**LOC100072592 (Purine nucleoside phosphorylase) in Equus caballus [F7AZD1]**

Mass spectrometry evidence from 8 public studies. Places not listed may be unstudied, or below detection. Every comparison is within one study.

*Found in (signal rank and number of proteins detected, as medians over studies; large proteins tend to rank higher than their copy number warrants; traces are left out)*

  endometrium  no. 26 of 2000 (1 study)
  common digital extensor tendon  no. 92 of 3800 (1 study)
  superficial digital flexor tendon  no. 100 of 4600 (1 study)
  deep digital flexor tendon  no. 100 of 3900 (1 study)
  myofibroblasts  no. 110 of 3200 (1 study)
  articular cartilage  no. 140 of 3000 (1 study)
  right atrium  no. 180 of 3000 (1 study)
  left ventricle  no. 230 of 2700 (1 study)
  synovial fluid  no. 93 of 170 (1 study)
  seminal plasma  no. 240 of 550 (1 study)
  left atrium  no. 810 of 2800 (2 studies, 200 to 1400)

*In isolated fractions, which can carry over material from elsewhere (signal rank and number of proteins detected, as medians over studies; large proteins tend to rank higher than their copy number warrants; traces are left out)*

  co-culture, culture medium  no. 78 of 600 (1 study)
  myofibroblasts, culture medium  no. 160 of 610 (1 study)